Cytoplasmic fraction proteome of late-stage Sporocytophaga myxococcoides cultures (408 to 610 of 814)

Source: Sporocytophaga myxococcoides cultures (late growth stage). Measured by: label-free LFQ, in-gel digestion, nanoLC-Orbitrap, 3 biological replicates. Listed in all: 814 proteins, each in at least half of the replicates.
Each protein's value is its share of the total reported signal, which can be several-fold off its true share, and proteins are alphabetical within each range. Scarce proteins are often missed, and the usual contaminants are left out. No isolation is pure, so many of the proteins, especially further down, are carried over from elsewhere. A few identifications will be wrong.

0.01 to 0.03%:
Gene	Description
accD	Acetyl-coenzyme A carboxylase carboxyl transferase subunit beta
acpP	Acyl carrier protein
argB	Acetylglutamate kinase
aroQ	3-dehydroquinate dehydratase
bshC	Putative cysteine ligase BshC
carA	Carbamoyl phosphate synthase small chain
frr	Ribosome-recycling factor
ftsH	ATP-dependent zinc metalloprotease FtsH
gcvT	Aminomethyltransferase
guaB	Inosine-5'-monophosphate dehydrogenase
hemC	Porphobilinogen deaminase
hisC	Histidinol-phosphate aminotransferase
hisS	Histidine--tRNA ligase
hldD	ADP-L-glycero-D-manno-heptose-6-epimerase
infB	Translation initiation factor IF-2
ispG	4-hydroxy-3-methylbut-2-en-1-yl diphosphate synthase (flavodoxin)
lepA	Elongation factor 4
leuD	3-isopropylmalate dehydratase small subunit
leuS	Leucine--tRNA ligase
ligA	DNA ligase
lon	Lon protease
lysA	Diaminopimelate decarboxylase
menB	1,4-dihydroxy-2-naphthoyl-CoA synthase
murA	UDP-N-acetylglucosamine 1-carboxyvinyltransferase
MYP_101	Xaa-Pro aminopeptidase
MYP_1023	AsnC family transcriptional regulator
MYP_1033	Uncharacterized protein
MYP_1045	Glucose sorbosone dehydrogenase
MYP_1063	DNA polymerase III subunit delta
MYP_1073	Uracil phosphoribosyltransferase
MYP_108	Two-component response regulator
MYP_111	Zinc protease
MYP_1124	Rrf2 family transcriptional regulator
MYP_1127	Aminotransferase family protein
MYP_1144	Outer membrane protein beta-barrel domain-containing protein
MYP_1179	Bifunctional aspartokinase I/homoserine dehydrogenase I
MYP_1189	Uracil phosphoribosyltransferase
MYP_1242	Peptidase M16 domain protein
MYP_1297	Outer membrane protein beta-barrel domain-containing protein
MYP_1375	Hemin receptor
MYP_1460	Methylglutaconyl-CoA hydratase
MYP_151	Nitrite reductase
MYP_1521	TonB-dependent receptor
MYP_1565	Uncharacterized protein
MYP_1574	SWIM-type domain-containing protein
MYP_1578	AAA+ ATPase domain-containing protein
MYP_1601	Peptidase S8/S53 subtilisin kexin sedolisin
MYP_1637	Single-stranded DNA-binding protein
MYP_1642	Outer membrane protein beta-barrel domain-containing protein
MYP_1664	Anti-sigma regulatory factor
MYP_1669	Uncharacterized protein
MYP_1670	Long-chain-fatty-acid--CoA ligase
MYP_1726	Uncharacterized protein
MYP_1734	VCBS repeat-containing protein
MYP_1794	cellulase
MYP_1798	Probable nicotinate-nucleotide pyrophosphorylase [carboxylating]
MYP_1829	Phosphoglucosamine mutase
MYP_1837	Thiol:disulfide interchange protein DsbD N-terminal domain-containing protein
MYP_1883	Alanine racemase
MYP_1906	AP endonuclease
MYP_1918	Branched-chain amino acid ABC transporter periplasmic protein
MYP_1950	Uncharacterized protein
MYP_1951	Fructose-1,6-bisphosphatase-like protein
MYP_1958	Pyridine nucleotide-disulfide oxidoreductase-like protein
MYP_1991	inorganic diphosphatase
MYP_2017	Phosphate-binding protein
MYP_2024	Geranylgeranylglyceryl phosphate synthase
MYP_2033	DUF4270 domain-containing protein
MYP_2112	cellulase
MYP_2122	Sugar kinase
MYP_2141	Fis family transcriptional regulator
MYP_2145	DUF1573 domain-containing protein
MYP_2151	AMP nucleosidase
MYP_2202	Biotin carboxyl carrier protein of acetyl-CoA carboxylase
MYP_2236	Methionine synthase
MYP_2238	Phosphatase GppA
MYP_2249	DUF1573 domain-containing protein
MYP_2273	Transporter
MYP_23	Methylcrotonoyl-CoA carboxylase
MYP_2338	Signal peptidase I
MYP_240	Uncharacterized protein
MYP_2456	TonB-denpendent receptor
MYP_2461	Uncharacterized protein
MYP_250	Outer membrane protein beta-barrel domain-containing protein
MYP_253	Saccharopine dehydrogenase
MYP_2617	TonB-dependent receptor
MYP_2629	KWG repeat-containing protein
MYP_2643	Bacillithiol biosynthesis deacetylase BshB1
MYP_2646	DUF349 domain-containing protein
MYP_2666	Glycoside hydrolase family 5 domain-containing protein
MYP_267	Gliding motility-like protein
MYP_2683	Carbonic anhydrase
MYP_2732	Two component LuxR family transcriptional regulator
MYP_2936	Long-chain-fatty-acid--CoA ligase
MYP_2952	Radical SAM protein
MYP_3029	Flavin-nucleotide-binding protein
MYP_3124	DUF2911 domain-containing protein
MYP_3131	Alpha,alpha-trehalose-phosphate synthase
MYP_3158	DUF3857 domain-containing protein
MYP_3206	Mannan endo-1,4-beta-mannosidase
MYP_34	Aminotransferase
MYP_3417	Bacteroidetes-specific membrane protein
MYP_3440	Heme-binding protein
MYP_3446	O-methyltransferase
MYP_3490	Gingipain domain-containing protein
MYP_3521	Uncharacterized protein
MYP_3545	Peptidase C14, caspase catalytic subunit p20, putative
MYP_3546	Outer membrane protein beta-barrel domain-containing protein
MYP_3548	chitinase
MYP_3616	Beta-mannosidase B
MYP_3686	Dihydrolipoamide acetyltransferase component of pyruvate dehydrogenase complex
MYP_3700	Redox protein, regulator of disulfide bond formation
MYP_3727	Short-chain dehydrogenase
MYP_3756	Arylsulfatase
MYP_3799	Response regulator rcp1
MYP_38	D-alpha,beta-D-heptose 7-phosphate 1-kinase
MYP_3828	Peroxiredoxin
MYP_3901	Glutathione peroxidase
MYP_3939	Uncharacterized protein
MYP_4008	Putative outer membrane protein
MYP_4032	TonB family protein
MYP_4035	Flagellar motor protein MotA
MYP_4036	3-hydroxybutyryl-CoA dehydrogenase
MYP_4039	Transcriptional regulator MntR
MYP_4041	Manganese ABC transporter
MYP_4117	Chaperone protein HtpG
MYP_4118	Phosphohexomutase
MYP_4158	Guanylate kinase
MYP_4179	Phenylalanine 4-monooxygenase
MYP_4192	DUF4835 domain-containing protein
MYP_4194	DNA repair protein RecN
MYP_4226	Carbonic anhydrase 2
MYP_4281	LysM repeat-containing protein
MYP_4356	TonB-dependent receptor plug
MYP_4389	Lipoprotein
MYP_4391	Uncharacterized protein
MYP_4414	Amidinotransferase
MYP_4456	Outer membrane protein
MYP_4469	MoxR-like ATPase
MYP_4500	Amine oxidase domain-containing protein
MYP_4540	mannose-1-phosphate guanylyltransferase
MYP_4542	Glycosyltransferase
MYP_4548	Glutamate dehydrogenase
MYP_4552	Thioredoxin-like protein
MYP_458	Endoglucanase
MYP_4638	Anti-sigma factor antagonist
MYP_4658	Glycogen debranching enzyme
MYP_4699	Glycerol-3-phosphate dehydrogenase
MYP_4729	KWG repeat-containing protein
MYP_4746	Cytochrome c oxidase subunit I
MYP_4748	Quinol:cytochrome C oxidoreductase
MYP_4751	Molybdopterin oxidoreductase
MYP_4757	Type 9 secretion system plug protein N-terminal domain-containing protein
MYP_4809	Phosphopeptide-binding protein
MYP_4814	Nucleotide sugar dehydrogenase
MYP_4833	DUF6089 domain-containing protein
MYP_4927	Thioesterase superfamily protein
MYP_4955	aspartate kinase
MYP_4960	Short-chain dehydrogenase
MYP_578	Flavoprotein
MYP_614	Acetylornithine aminotransferase
MYP_736	NADH dehydrogenase subunit E
MYP_768	Integral outer membrane protein
MYP_773	Phosphofructokinase
MYP_804	Prephenate dehydrogenase
MYP_885	UDP-N-acetylmuramate--alanine ligase
MYP_902	Formiminoglutamase-like protein
MYP_906	ATPase AAA
MYP_920	Outer membrane efflux protein
MYP_921	Cation eflux system protein
MYP_922	Cation eflux protein
MYP_955	Fe-S oxidoreductase, dehydrogenase subunit
MYP_991	Serine protease
MYP_992	aldehyde dehydrogenase (NAD(+))
MYP_993	Response regulator of ato
nadE	Glutamine-dependent NAD(+) synthetase
nusB	Transcription antitermination protein NusB
obg	GTPase Obg
panB	3-methyl-2-oxobutanoate hydroxymethyltransferase
pdxJ	Pyridoxine 5'-phosphate synthase
pheS	Phenylalanine--tRNA ligase alpha subunit
polA	DNA polymerase I
ppk	Polyphosphate kinase
proC	Pyrroline-5-carboxylate reductase
purE	N5-carboxyaminoimidazole ribonucleotide mutase
purK	N5-carboxyaminoimidazole ribonucleotide synthase
pyrF	Orotidine 5'-phosphate decarboxylase
pyrG	CTP synthase
rplM	Large ribosomal subunit protein uL13
rplW	Large ribosomal subunit protein uL23
rpsF	Small ribosomal subunit protein bS6
rpsH	Small ribosomal subunit protein uS8
secD	Multifunctional fusion protein
thiC	Phosphomethylpyrimidine synthase
thrB	Homoserine kinase
trpC	Indole-3-glycerol phosphate synthase
trpD	Anthranilate phosphoribosyltransferase
tsf	Elongation factor Ts
tyrS	Tyrosine--tRNA ligase

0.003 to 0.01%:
Gene name	Name
MYP_1759	Exopolyphosphatase
MYP_1774	Uncharacterized protein
MYP_2214	Gliding motility protein
MYP_3156	Uncharacterized protein